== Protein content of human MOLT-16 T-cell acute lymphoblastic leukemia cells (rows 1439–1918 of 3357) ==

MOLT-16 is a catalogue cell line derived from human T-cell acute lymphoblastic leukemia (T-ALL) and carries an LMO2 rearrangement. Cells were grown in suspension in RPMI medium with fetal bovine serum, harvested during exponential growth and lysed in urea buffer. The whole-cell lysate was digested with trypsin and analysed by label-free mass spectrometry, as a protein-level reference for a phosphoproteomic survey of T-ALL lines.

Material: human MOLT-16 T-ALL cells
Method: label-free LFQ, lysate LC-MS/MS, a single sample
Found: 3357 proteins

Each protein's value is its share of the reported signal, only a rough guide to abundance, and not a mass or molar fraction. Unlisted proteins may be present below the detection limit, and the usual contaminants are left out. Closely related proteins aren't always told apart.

symbol	description	share (ppm)
ARRB2	Beta-arrestin-2	59
RPIA	Ribose-5-phosphate isomerase	59
SRP54	Signal recognition particle subunit SRP54	59
FANCI	Fanconi anemia group I protein	59
CYCS	Cytochrome c	59
PAFAH1B2	Platelet-activating factor acetylhydrolase IB subunit alpha2	58
AP2M1	AP-2 complex subunit mu	58
PCLAF	PCNA-associated factor	58
SEC31A	Protein transport protein Sec31A	58
ARAF	Serine/threonine-protein kinase A-Raf	58
YY1/ZFP42	Transcriptional repressor protein YY1	58
TPM2	Tropomyosin beta chain	58
PMPCB	Mitochondrial-processing peptidase subunit beta	58
DDX24	ATP-dependent RNA helicase DDX24	58
BYSL	Bystin	58
RAB27A	Ras-related protein Rab-27A	58
YBX3	Y-box-binding protein 3	58
CUL1	Cullin-1	58
STRBP	Spermatid perinuclear RNA-binding protein	58
HLA-C	HLA class I histocompatibility antigen, C alpha chain	58
RBM10	RNA-binding protein 10	58
FKBP8	Peptidyl-prolyl cis-trans isomerase FKBP8	57
DNAJC2	DnaJ homolog subfamily C member 2	57
SRRM1	Serine/arginine repetitive matrix protein 1	57
TRBC2/TRBC1	T cell receptor beta constant 2	57
SMARCB1	SWI/SNF-related matrix-associated actin-dependent regulator of chromatin subfamily B member 1	57
MFAP1	Microfibrillar-associated protein 1	57
ARHGAP45	Rho GTPase-activating protein 45	57
C9orf78	Splicing factor C9orf78	57
PRPSAP2	Phosphoribosyl pyrophosphate synthase-associated protein 2	57
CPSF2	Cleavage and polyadenylation specificity factor subunit 2	57
DBI	Acyl-CoA-binding protein	56
GPS1	COP9 signalosome complex subunit 1	56
DFFA	DNA fragmentation factor subunit alpha	56
BIN1	Myc box-dependent-interacting protein 1	56
HINT2	Adenosine 5'-monophosphoramidase HINT2	56
ATP5MK	ATP synthase F(0) complex subunit k, mitochondrial	56
PLAA	Phospholipase A-2-activating protein	56
SCFD1	Sec1 family domain-containing protein 1	56
ECI2	Enoyl-CoA delta isomerase 2	56
STAM	Signal transducing adapter molecule 1	56
PSMB5	Proteasome subunit beta type-5	56
LSM8	U6 snRNA-associated Sm-like protein LSm8	56
DDX50	ATP-dependent RNA helicase DDX50	55
EPB41	Protein 4.1	55
UQCRH	Cytochrome b-c1 complex subunit 6, mitochondrial	55
CELF1	CUGBP Elav-like family member 1	55
CAB39	Calcium-binding protein 39	55
GMDS	GDP-mannose 4,6 dehydratase	55
ADRM1	Proteasomal ubiquitin receptor ADRM1	55
ARFIP1	Arfaptin-1	55
PPP2R5D	Serine/threonine-protein phosphatase 2A 56 kDa regulatory subunit delta isoform	55
BOP1	Ribosome biogenesis protein BOP1	54
ADD3	Gamma-adducin	54
FAM136A	Protein FAM136A	54
NCLN	BOS complex subunit NCLN	54
EML4	Echinoderm microtubule-associated protein-like 4	54
PWP2	Periodic tryptophan protein 2 homolog	54
PPP1R8	Nuclear inhibitor of protein phosphatase 1	54
KPNA3	Importin subunit alpha-4	54
GCLM	Glutamate--cysteine ligase regulatory subunit	54
DNPEP	Aspartyl aminopeptidase	54
CZIB	CXXC motif containing zinc binding protein	54
CTR9	RNA polymerase-associated protein CTR9 homolog	54
BDH2	Dehydrogenase/reductase SDR family member 6	54
TM9SF2	Transmembrane 9 superfamily member 2	54
STAU2	Double-stranded RNA-binding protein Staufen homolog 2	54
DNPH1	5-hydroxymethyl-dUMP N-hydrolase	54
RNASEH2C	Ribonuclease H2 subunit C	54
VCL	Vinculin	54
OSBPL8	Oxysterol-binding protein-related protein 8	54
VPS29	Vacuolar protein sorting-associated protein 29	53
TSR1	Pre-rRNA-processing protein TSR1 homolog	53
KYAT3	Kynurenine--oxoglutarate transaminase 3	53
UBA5	Ubiquitin-like modifier-activating enzyme 5	53
FASTKD2	FAST kinase domain-containing protein 2, mitochondrial	53
CCDC47	PAT complex subunit CCDC47	53
XRCC1	DNA repair protein XRCC1	53
SPN	Leukosialin	53
MTA1	Metastasis-associated protein MTA1	53
MRPS22	Small ribosomal subunit protein mS22	53
RETN	Resistin	53
MDC1	Mediator of DNA damage checkpoint protein 1	53
CDC40	Pre-mRNA-processing factor 17	53
TIMM13	Mitochondrial import inner membrane translocase subunit Tim13	53
ENSA	Alpha-endosulfine	53
SUZ12	Polycomb protein SUZ12	52
GTF2F1	General transcription factor IIF subunit 1	52
PLPBP	Pyridoxal phosphate homeostasis protein	52
PRKRA	Interferon-inducible double-stranded RNA-dependent protein kinase activator A	52
RPRD1B	Regulation of nuclear pre-mRNA domain-containing protein 1B	52
HSPA14	Heat shock 70 kDa protein 14	52
GGCT	Gamma-glutamylcyclotransferase	52
CPSF7	Cleavage and polyadenylation specificity factor subunit 7	52
DENR	Density-regulated protein	52
SHMT1	Serine hydroxymethyltransferase, cytosolic	52
GOLGA3	Golgin subfamily A member 3	52
SDHB	Succinate dehydrogenase [ubiquinone] iron-sulfur subunit, mitochondrial	52
RPL22L1	Ribosomal protein eL22-like	52
TOMM34	Mitochondrial import receptor subunit TOM34	52
NUFIP2	FMR1-interacting protein NUFIP2	52
PSMG1	Proteasome assembly chaperone 1	52
GCHFR	GTP cyclohydrolase 1 feedback regulatory protein	52
COPS5	COP9 signalosome complex subunit 5	52
CIRBP	Cold-inducible RNA-binding protein	52
CRYZ	Quinone oxidoreductase	51
VAV1	Proto-oncogene vav	51
MYCBP	c-Myc-binding protein	51
NIFK	MKI67 FHA domain-interacting nucleolar phosphoprotein	51
CTSA	Lysosomal protective protein	51
MPST	3-mercaptopyruvate sulfurtransferase	51
TXLNA	Alpha-taxilin	51
PITRM1	Presequence protease, mitochondrial	51
STAU1	Double-stranded RNA-binding protein Staufen homolog 1	51
BTF3L4	Transcription factor BTF3 homolog 4	51
POLD2	DNA polymerase delta subunit 2	51
LGALS1	Galectin-1	51
STAT5A	Signal transducer and activator of transcription 5A	51
PRRC2A	Protein PRRC2A	51
TM9SF3	Transmembrane 9 superfamily member 3	51
ILK	Scaffold protein ILK	50
PRP4K	Serine/threonine-protein kinase PRP4 homolog	50
SEPHS1	Selenide, water dikinase 1	50
ARL8A	ADP-ribosylation factor-like protein 8A	50
LIMD2	LIM domain-containing protein 2	50
ACAD9	Complex I assembly factor ACAD9, mitochondrial	50
BUD31	Protein BUD31 homolog	50
MESD	LRP chaperone MESD	50
NDUFA5	NADH dehydrogenase [ubiquinone] 1 alpha subcomplex subunit 5	50
EIF4A2	Eukaryotic initiation factor 4A-II	50
NOSIP	Nitric oxide synthase-interacting protein	50
PYCR2	Pyrroline-5-carboxylate reductase 2	50
HBS1L	HBS1-like protein	50
PTP4A2	Protein tyrosine phosphatase type IVA 2	50
DHFR/DHFR2	Dihydrofolate reductase	50
TSNAX	Translin-associated protein X	50
NOL6	Nucleolar protein 6	50
RDH11	Retinol dehydrogenase 11	50
ACSL3	Fatty acid CoA ligase Acsl3	49
EIF2B1	Translation initiation factor eIF2B subunit alpha	49
TP53BP1	TP53-binding protein 1	49
RBX1	E3 ubiquitin-protein ligase RBX1	49
THOC2	THO complex subunit 2	49
NCKAP1L	Nck-associated protein 1-like	49
NUP88	Nuclear pore complex protein Nup88	49
KPNA1	Importin subunit alpha-5	49
UQCRFS1/UQCRFS1P1	Cytochrome b-c1 complex subunit Rieske, mitochondrial	49
SNAP23	Synaptosomal-associated protein 23	49
IDH3G	Isocitrate dehydrogenase [NAD] subunit gamma, mitochondrial	48
PTPA	Serine/threonine-protein phosphatase 2A activator	48
MOV10	Helicase MOV-10	48
DGKA	Diacylglycerol kinase alpha	48
RAB8A	Ras-related protein Rab-8A	48
GAPVD1	GTPase-activating protein and VPS9 domain-containing protein 1	48
LAMP2	Lysosome-associated membrane glycoprotein 2	48
SLC1A5	Neutral amino acid transporter B(0)	48
PPP4R2	Serine/threonine-protein phosphatase 4 regulatory subunit 2	48
MIX23	Protein MIX23	48
CYC1	Cytochrome c1, heme protein, mitochondrial	48
NT5DC1	5'-nucleotidase domain-containing protein 1	48
PITHD1	PITH domain-containing protein 1	48
DBR1	Lariat debranching enzyme	47
GTF2B	Transcription initiation factor IIB	47
ZC3H4	Zinc finger CCCH domain-containing protein 4	47
SRSF10/SRSF12	Serine/arginine-rich splicing factor 10	47
ASF1B	Histone chaperone ASF1B	47
CD2AP	CD2-associated protein	47
RFC1	Replication factor C subunit 1	47
TIMM50	Mitochondrial import inner membrane translocase subunit TIM50	47
DIS3	Exosome complex exonuclease RRP44	46
KDM3B	Lysine-specific demethylase 3B	46
LAMTOR1	Ragulator complex protein LAMTOR1	46
DNMT3A	DNA (cytosine-5)-methyltransferase 3A	46
ZYX	Zyxin	46
SAFB2	Scaffold attachment factor B2	46
WBP11	WW domain-binding protein 11	46
RCN2	Reticulocalbin-2	46
EXOSC7	Exosome complex component RRP42	46
GNAS	Guanine nucleotide-binding protein G(s) subunit alpha isoforms short	46
GFM1	Elongation factor G, mitochondrial	46
CCDC124	Coiled-coil domain-containing protein 124	46
ALDOC	Fructose-bisphosphate aldolase C	46
SPCS2	Signal peptidase complex subunit 2	46
DDX54	ATP-dependent RNA helicase DDX54	46
CD3G	T-cell surface glycoprotein CD3 gamma chain	46
CD81	CD81 antigen	46
LRBA	Lipopolysaccharide-responsive and beige-like anchor protein	45
PLIN3	Perilipin-3	45
BACC1	BPTF-associated chromatin complex component 1	45
USP11	Ubiquitin carboxyl-terminal hydrolase 11	45
UBE2V2	Ubiquitin-conjugating enzyme E2 variant 2	45
PAIP1	Polyadenylate-binding protein-interacting protein 1	45
VBP1	Prefoldin subunit 3	45
PDCD4	Programmed cell death protein 4	45
AP1G1	AP-1 complex subunit gamma-1	45
TRIP12	E3 ubiquitin-protein ligase TRIP12	45
WDR3	WD repeat-containing protein 3	45
CUL4A	Cullin-4A	45
ITGAL	Integrin alpha-L	45
SNX5	Sorting nexin-5	45
PPP4C	Serine/threonine-protein phosphatase 4 catalytic subunit	44
NTMT1	N-terminal Xaa-Pro-Lys N-methyltransferase 1	44
DDX27	Probable ATP-dependent RNA helicase DDX27	44
SEC23IP	SEC23-interacting protein	44
ISOC2	Isochorismatase domain-containing protein 2	44
SURF4	Surfeit locus protein 4	44
HEXB	Beta-hexosaminidase subunit beta	44
PRPSAP1	Phosphoribosyl pyrophosphate synthase-associated protein 1	43
TAOK3	Serine/threonine-protein kinase TAO3	43
WDR75	WD repeat-containing protein 75	43
PDCL3	Phosducin-like protein 3	43
NAXE	NAD(P)H-hydrate epimerase	43
NUP62	Nuclear pore glycoprotein p62	43
KIF15	Kinesin-like protein KIF15	43
LYPLA2	Acyl-protein thioesterase 2	43
ATP2B4	Plasma membrane calcium-transporting ATPase 4	43
AP2A2	AP-2 complex subunit alpha-2	43
SLC25A10	Mitochondrial dicarboxylate carrier	43
CSTF2T	Cleavage stimulation factor subunit 2 tau variant	43
NUP188	Nucleoporin NUP188	43
DAD1	Dolichyl-diphosphooligosaccharide--protein glycosyltransferase subunit DAD1	43
ICAM3	Intercellular adhesion molecule 3	43
HSD17B12	Very-long-chain 3-oxoacyl-CoA reductase	43
ECHDC1	Ethylmalonyl-CoA decarboxylase	43
TIMM9	Mitochondrial import inner membrane translocase subunit Tim9	43
INTS3	Integrator complex subunit 3	43
TRAPPC3	Trafficking protein particle complex subunit 3	43
SLTM	SAFB-like transcription modulator	43
GIT1	ARF GTPase-activating protein GIT1	43
PDXK	Pyridoxal kinase	43
SRPRA	Signal recognition particle receptor subunit alpha	43
CKS1B	Cyclin-dependent kinases regulatory subunit 1	43
ENY2	Transcription and mRNA export factor ENY2	42
P4HA1	Prolyl 4-hydroxylase subunit alpha-1	42
CUL2	Cullin-2	42
PELP1	Proline-, glutamic acid- and leucine-rich protein 1	42
PPP1R14B	Protein phosphatase 1 regulatory subunit 14B	42
SH3GLB2	Endophilin-B2	42
AQR	RNA helicase aquarius	42
ZC3H11A	Zinc finger CCCH domain-containing protein 11A	42
ACACA/ACACB	Acetyl-CoA carboxylase 1	42
SEC16A	Protein transport protein Sec16A	42
ARL1	ADP-ribosylation factor-like protein 1	42
CMAS	N-acylneuraminate cytidylyltransferase	42
OGFR	Opioid growth factor receptor	42
SH3BP1	SH3 domain-binding protein 1	42
AFG3L2/ANK2	Mitochondrial inner membrane m-AAA protease component AFG3L2	42
HSDL2	Hydroxysteroid dehydrogenase-like protein 2	42
HDGFL2	Hepatoma-derived growth factor-related protein 2	42
COPS8	COP9 signalosome complex subunit 8	42
C11orf54	Ester hydrolase C11orf54	42
ALDH16A1	Aldehyde dehydrogenase family 16 member A1	42
APOBR	Apolipoprotein B receptor	41
SYMPK	Symplekin	41
RAD23A	UV excision repair protein RAD23 homolog A	41
ADI1	Acireductone dioxygenase	41
RTN3	Reticulon-3	41
NDUFA6	NADH dehydrogenase [ubiquinone] 1 alpha subcomplex subunit 6	41
ARFGAP3	ADP-ribosylation factor GTPase-activating protein 3	41
RANBP9	Ran-binding protein 9	41
GCDH	Glutaryl-CoA dehydrogenase, mitochondrial	41
NDRG3	Protein NDRG3	41
NUP85	Nuclear pore complex protein Nup85	41
NUP43	Nucleoporin Nup43	41
GLG1	Golgi apparatus protein 1	41
RBM15	RNA-binding protein 15	41
OSGEP	tRNA N6-adenosine threonylcarbamoyltransferase	41
LIMS1/LIMS3	LIM and senescent cell antigen-like-containing domain protein 1	41
UBXN1	UBX domain-containing protein 1	41
IKZF1	DNA-binding protein Ikaros	41
TBRG4	FAST kinase domain-containing protein 4	41
UCK2	Uridine-cytidine kinase 2	41
COPG2/PIGB	Coatomer subunit gamma-2	41
GMPR2	GMP reductase 2	41
PSMG2	Proteasome assembly chaperone 2	41
NUP37	Nucleoporin Nup37	40
NUP35	Nucleoporin NUP35	40
NPC2	NPC intracellular cholesterol transporter 2	40
THOC3	THO complex subunit 3	40
CNP	2',3'-cyclic-nucleotide 3'-phosphodiesterase	40
FRG1	Protein FRG1	40
ARHGAP4	Rho GTPase-activating protein 4	40
LIG3	DNA ligase 3	40
ACBD3	Golgi resident protein GCP60	40
PGRMC1	Membrane-associated progesterone receptor component 1	40
PAPOLA/PAPOLB	Poly(A) polymerase alpha	40
PKN1	Serine/threonine-protein kinase N1	40
ATP5ME	ATP synthase F(0) complex subunit e, mitochondrial	40
CHAF1B	Chromatin assembly factor 1 subunit B	40
ECPAS	Proteasome adapter and scaffold protein ECM29	40
UBE2S	Ubiquitin-conjugating enzyme E2 S	40
CPPED1	Serine/threonine-protein phosphatase CPPED1	40
PSMB9	Proteasome subunit beta type-9	40
PIP4K2A	Phosphatidylinositol 5-phosphate 4-kinase type-2 alpha	40
TBCD	Tubulin-specific chaperone D	40
EMG1	Ribosomal RNA small subunit methyltransferase NEP1	40
NDUFV1	NADH dehydrogenase [ubiquinone] flavoprotein 1, mitochondrial	40
MAP4K4	Mitogen-activated protein kinase kinase kinase kinase 4	40
PUM3	Pumilio homolog 3	40
RTF2	Replication termination factor 2	39
THUMPD1	THUMP domain-containing protein 1	39
ATP5F1EP2/ATP5F1E	ATP synthase subunit epsilon-like protein, mitochondrial	39
HPCAL1/HPCA	Hippocalcin-like protein 1	39
IMPDH1	Inosine-5'-monophosphate dehydrogenase 1	39
PPIL3	Peptidyl-prolyl cis-trans isomerase-like 3	39
ARPP19	cAMP-regulated phosphoprotein 19	39
FMNL1/FMNL2	Formin-like protein 1	39
NEDD4	E3 ubiquitin-protein ligase NEDD4	39
DIABLO	Diablo IAP-binding mitochondrial protein	39
RBM17	Splicing factor 45	39
ADPRS	ADP-ribosylhydrolase ARH3	39
NCOA5	Nuclear receptor coactivator 5	39
PRPF3	U4/U6 small nuclear ribonucleoprotein Prp3	39
APOBEC3B/APOBEC3A	DNA dC->dU-editing enzyme APOBEC-3B	39
NRAS	GTPase NRas	39
SLC27A2	Long-chain fatty acid transport protein 2	39
MAGED2/TRO	Melanoma-associated antigen D2	39
EPS15L1	Epidermal growth factor receptor substrate 15-like 1	39
UBE2L6	Ubiquitin/ISG15-conjugating enzyme E2 L6	39
UTP18	U3 small nucleolar RNA-associated protein 18 homolog	39
DCAF1	DDB1- and CUL4-associated factor 1	39
LZIC	Protein LZIC	39
EIF2B3	Translation initiation factor eIF2B subunit gamma	38
ZMPSTE24	CAAX prenyl protease 1 homolog	38
BAX	Apoptosis regulator BAX	38
PRPF38A	Pre-mRNA-splicing factor 38A	38
IPO9	Importin-9	38
PBDC1	Protein PBDC1	38
PWP1	Periodic tryptophan protein 1 homolog	38
DNAJC3	DnaJ homolog subfamily C member 3	38
NDUFS3	NADH dehydrogenase [ubiquinone] iron-sulfur protein 3, mitochondrial	38
CDC73	Parafibromin	38
SMARCAD1	SWI/SNF-related matrix-associated actin-dependent regulator of chromatin subfamily A containing DEAD/H box 1	38
RNF40	E3 ubiquitin-protein ligase BRE1B	38
AAGAB	Alpha- and gamma-adaptin-binding protein p34	38
CDK5	Cyclin-dependent kinase 5	38
SSR1	Translocon-associated protein subunit alpha	38
IGBP1	Immunoglobulin-binding protein 1	38
CDK11A/CDK11B	Cyclin-dependent kinase 11A	37
NEK9/MACROH2A2	Serine/threonine-protein kinase Nek9	37
CAMK4	Calcium/calmodulin-dependent protein kinase type IV	37
BLM	RecQ-like DNA helicase BLM	37
SAP18	Histone deacetylase complex subunit SAP18	37
KIF4A/KIF4B/KIF6	Chromosome-associated kinesin KIF4A	37
GLYR1	Cytokine-like nuclear factor N-PAC	37
RIF1	Telomere-associated protein RIF1	37
IVD	Isovaleryl-CoA dehydrogenase, mitochondrial	37
RAB3GAP2	Rab3 GTPase-activating protein non-catalytic subunit	37
TRMT6	tRNA (adenine(58)-N(1))-methyltransferase non-catalytic subunit TRM6	37
ATP6V1E1/ATP6V1E2	V-type proton ATPase subunit E 1	37
LSM3	U6 snRNA-associated Sm-like protein LSm3	37
RNF126	E3 ubiquitin-protein ligase RNF126	37
POLDIP2	Polymerase delta-interacting protein 2	37
NIP7	60S ribosome subunit biogenesis protein NIP7 homolog	37
SEC61B	Protein transport protein Sec61 subunit beta	37
EXOSC6	Exosome complex component MTR3	37
VPS26A	Vacuolar protein sorting-associated protein 26A	37
BLVRB	Flavin reductase (NADPH)	37
TRIR	Telomerase RNA component interacting RNase	36
KIF22	Kinesin-like protein KIF22	36
TRA2A	Transformer-2 protein homolog alpha	36
STK39	STE20/SPS1-related proline-alanine-rich protein kinase	36
BCL11B	B-cell lymphoma/leukemia 11B	36
CPOX	Oxygen-dependent coproporphyrinogen-III oxidase, mitochondrial	36
EEA1	Early endosome antigen 1	36
VPS16	Vacuolar protein sorting-associated protein 16 homolog	36
SCD	Stearoyl-CoA desaturase	36
FAM162A	Protein FAM162A	36
INF2	Inverted formin-2	36
FDXR	NADPH:adrenodoxin oxidoreductase, mitochondrial	36
AGK	Acylglycerol kinase, mitochondrial	36
PPP3CA	Protein phosphatase 3 catalytic subunit alpha	36
NOP10	H/ACA ribonucleoprotein complex subunit 3	36
TAPBP	Tapasin	36
NDUFS2	NADH dehydrogenase [ubiquinone] iron-sulfur protein 2, mitochondrial	36
ZC3H18	Zinc finger CCCH domain-containing protein 18	36
PYGB	Glycogen phosphorylase, brain form	36
AP3D1	AP-3 complex subunit delta-1	36
PTK2B	Protein-tyrosine kinase 2-beta	35
TMED2	Transmembrane emp24 domain-containing protein 2	35
APOBEC3F	DNA dC->dU-editing enzyme APOBEC-3F	35
AP1M1	AP-1 complex subunit mu-1	35
SCAF4	SR-related and CTD-associated factor 4	35
AGL	Glycogen debranching enzyme	35
PFDN6	Prefoldin subunit 6	35
LYN/HCK	Tyrosine-protein kinase Lyn	35
DNAJA3	DnaJ homolog subfamily A member 3, mitochondrial	35
SAMHD1	Deoxynucleoside triphosphate triphosphohydrolase SAMHD1	35
MEMO1	Protein MEMO1	35
MRPL1	Large ribosomal subunit protein uL1m	35
FKBP15	FK506-binding protein 15	35
OCIAD2	OCIA domain-containing protein 2	35
PM20D2	Xaa-Arg dipeptidase	35
CARM1	Histone-arginine methyltransferase CARM1	35
CTCF/CTCFL	Transcriptional repressor CTCF	35
DDX20	Probable ATP-dependent RNA helicase DDX20	35
HACD3	Very-long-chain (3R)-3-hydroxyacyl-CoA dehydratase 3	35
MRPL4	Large ribosomal subunit protein uL4m	35
GSK3B	Glycogen synthase kinase-3 beta	35
CLASP1	CLIP-associating protein 1	35
ELP1	Elongator complex protein 1	35
CENPF	Centromere protein F	35
SEMA4D	Semaphorin-4D	35
PALM2AKAP2	PALM2-AKAP2 fusion protein	35
PGP	Glycerol-3-phosphate phosphatase	35
CISD1	CDGSH iron-sulfur domain-containing protein 1	35
NPLOC4	Nuclear protein localization protein 4 homolog	34
NIBAN1	Protein Niban 1	34
RPF2	Ribosome production factor 2 homolog	34
NIPSNAP2	Protein NipSnap homolog 2	34
ABI1	Abl interactor 1	34
WDR74	WD repeat-containing protein 74	34
ARPC5L	Actin-related protein 2/3 complex subunit 5-like protein	34
NFU1	NFU1 iron-sulfur cluster scaffold homolog, mitochondrial	34
MRPL46	Large ribosomal subunit protein mL46	34
RBM22	Pre-mRNA-splicing factor RBM22	34
SEC11A	Signal peptidase complex catalytic subunit SEC11A	34
PSME3IP1	PSME3-interacting protein	34
CD2BP2	CD2 antigen cytoplasmic tail-binding protein 2	34
USP15	Ubiquitin carboxyl-terminal hydrolase 15	34
MICAL1	[F-actin]-monooxygenase MICAL1	34
PQBP1	Polyglutamine-binding protein 1	34
PARN	Poly(A)-specific ribonuclease PARN	34
NSDHL	Sterol-4-alpha-carboxylate 3-dehydrogenase, decarboxylating	34
LIMA1	LIM domain and actin-binding protein 1	34
AP3B1/AP3B2	AP-3 complex subunit beta-1	34
LRRC40	Leucine-rich repeat-containing protein 40	34
TRIM33	E3 ubiquitin-protein ligase TRIM33	34
CNOT9	CCR4-NOT transcription complex subunit 9	34
RAB10	Ras-related protein Rab-10	34
UFD1	Ubiquitin recognition factor in ER-associated degradation protein 1	34
DUS3L	tRNA-dihydrouridine(47) synthase [NAD(P)(+)]-like	34
MRI1	Methylthioribose-1-phosphate isomerase	34
OCIAD1	OCIA domain-containing protein 1	33
MRPL39	Large ribosomal subunit protein mL39	33
SLC25A1	Tricarboxylate transport protein, mitochondrial	33
NLE1	Notchless protein homolog 1	33
CASP2	Caspase-2	33
PURA	Transcriptional activator protein Pur-alpha	33
ZRANB2	Zinc finger Ran-binding domain-containing protein 2	33
MACROD1	ADP-ribose glycohydrolase MACROD1	33
AP3M1/AP3M2	AP-3 complex subunit mu-1	33
DHX36	ATP-dependent DNA/RNA helicase DHX36	33
CHMP4A	Charged multivesicular body protein 4a	33
WDR18	WD repeat-containing protein 18	33
IDI1/IDI2	Isopentenyl-diphosphate Delta-isomerase 1	33
FAM98A	Protein FAM98A	33
DCAF13	DDB1- and CUL4-associated factor 13	33
IKZF2/IKZF4	Zinc finger protein Helios	33
PPP4R3A	Serine/threonine-protein phosphatase 4 regulatory subunit 3A	33
PPP1CC	Serine/threonine-protein phosphatase PP1-gamma catalytic subunit	33
ATP6V1G1	V-type proton ATPase subunit G 1	33
RBM28	RNA-binding protein 28	33
GTF3C4	General transcription factor 3C polypeptide 4	33
AGFG1	Arf-GAP domain and FG repeat-containing protein 1	33
LIMK2	LIM domain kinase 2	33
ASCC3	Activating signal cointegrator 1 complex subunit 3	33
PON2	Serum paraoxonase/arylesterase 2	33
LYRM7	Complex III assembly factor LYRM7	33
SIN3A	Paired amphipathic helix protein Sin3a	33
NDUFA9	NADH dehydrogenase [ubiquinone] 1 alpha subcomplex subunit 9, mitochondrial	33
HDDC2	5'-deoxynucleotidase HDDC2	32
RSU1	Ras suppressor protein 1	32
RIC8A	Chaperone Ric-8A	32
LSM12	Protein LSM12	32
GRN	Progranulin	32
COQ6	Ubiquinone biosynthesis monooxygenase COQ6, mitochondrial	32
TP53RK	EKC/KEOPS complex subunit TP53RK	32
CLASP2	CLIP-associating protein 2	32
CUL5	Cullin-5	32
PRPF38B	Pre-mRNA-splicing factor 38B	32
HM13	Signal peptide peptidase	32
ALDH1B1	Aldehyde dehydrogenase X, mitochondrial	32
RNF114	E3 ubiquitin-protein ligase RNF114	32
VPS4A	Vacuolar protein sorting-associated protein 4A	32
RCOR1	REST corepressor 1	32
PFDN4	Prefoldin subunit 4	32
ABRACL	Costars family protein ABRACL	32
SLK	STE20-like serine/threonine-protein kinase	32
ZW10	Centromere/kinetochore protein zw10 homolog	32